**WDFY1 (WD repeat and FYVE domain-containing protein 1), Bos taurus**

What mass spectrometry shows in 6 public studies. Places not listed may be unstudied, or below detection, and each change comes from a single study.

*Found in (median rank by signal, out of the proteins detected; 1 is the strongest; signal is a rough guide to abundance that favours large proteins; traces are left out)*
  kidney [#1400 of 5200 (1 study)]
  arcuate nucleus [#1300 of 4300 (1 study)]
  granulosa cells [#1400 of 4100 (1 study)]
  soft palate epithelial cells (Bos taurus with Foot-and-mouth disease virus) [#1300 of 2400 (1 study)]
  anterior pituitary [#2100 of 3800 (1 study)]
  myoblasts [#3100 of 4800 (1 study)]

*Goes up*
  conventional differentiation medium vs undifferentiated myoblasts in myoblast medium, in primary bovine myoblast lines derived from skeletal muscle and expanded in culture: 1.5x (n=2)